== Quinaldic acid ==

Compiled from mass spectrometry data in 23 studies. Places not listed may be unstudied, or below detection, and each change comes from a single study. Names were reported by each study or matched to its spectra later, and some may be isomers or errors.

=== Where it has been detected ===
* blood serum (Homo sapiens)	4 studies
* blood plasma (Homo sapiens)	3 studies
* feces (Ceratotherium simum simum)	2 studies
* urine (Homo sapiens)	2 studies
* blood plasma (Mus musculus)	2 studies
* feces (Mus musculus)	2 studies
* blood plasma (Canis lupus familiaris)	1 study
* cord blood plasma (Homo sapiens)	1 study
* blood (Homo sapiens)	1 study
* lung (Mus musculus)	1 study
* cecal contents (Mus musculus)	1 study
* urine (Mus musculus)	1 study
* kidney (Mus musculus)	1 study
* liver (Mus musculus)	1 study
* blood serum (Mus musculus)	1 study
* lung (Rattus norvegicus)	1 study

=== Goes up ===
* cecal contents of adult male Swiss Webster mice | conventional microbiota vs germ-free | 18× (n=3)
* feces of adult male Swiss Webster mice | conventional microbiota vs germ-free | 15× (n=3)
* human HCT-116 colorectal cancer cells, aqueous-phase metabolite extract | anoxia (0.1% O2) vs normoxia (21% O2) | 1.5× (n=10)

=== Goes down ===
* feces of AOM/DSS-treated C57BL/6 mice with a humanized gut microbiome | ketogenic diet vs standard diet | 2.9× (n=8)